# HMOX2 (heme oxygenase (biliverdin-producing)) in Bos taurus

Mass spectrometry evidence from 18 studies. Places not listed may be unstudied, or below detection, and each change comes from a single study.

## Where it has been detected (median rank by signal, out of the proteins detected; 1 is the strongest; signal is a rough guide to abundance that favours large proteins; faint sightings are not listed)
- embryo — no. 200 of 1700 (1 study)
- 4-6 cell embryo — no. 200 of 1600 (1 study)
- 8-12 cell embryo — no. 260 of 1600 (1 study)
- rumen epithelium — no. 450 of 3000 (1 study)
- MDBK cells (Bos taurus with Caprine alphaherpesvirus 1) — no. 480 of 3100 (1 study)
- MDBK cells — no. 540 of 3100 (1 study)
- corpus luteum — no. 470 of 1700 (1 study)
- testis — no. 820 of 4400 (1 study)
- arcuate nucleus — no. 940 of 4300 (1 study)
- granulosa cells — no. 1100 of 4100 (1 study)
- kidney — no. 1200 of 5200 (1 study)
- anterior pituitary — no. 1200 of 3800 (1 study)
- submandibular gland — no. 1100 of 3100 (1 study)
- cumulus cells — no. 1100 of 2100 (1 study)
- blastocyst — no. 1100 of 2200 (2 studies, 1000 to 1100)
- sperm — no. 970 of 1700 (3 studies, 880 to 1200)
- milk somatic cells — no. 930 of 1500 (1 study)
- myoblasts — no. 2800 of 4800 (1 study)

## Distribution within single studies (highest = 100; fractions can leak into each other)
- 4-6 cell embryo 100, 8-12 cell embryo 82, blastocyst 24

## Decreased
- estrous cycle day 8-12 vs day 5-7, in corpus luteum of German Fleckvieh dairy cows: 2.2x (n=8)
- blastocyst vs 8-12 cell stage, in pools of 4 in vivo-developed embryos from Holstein donor cows: 7.9x (n=4)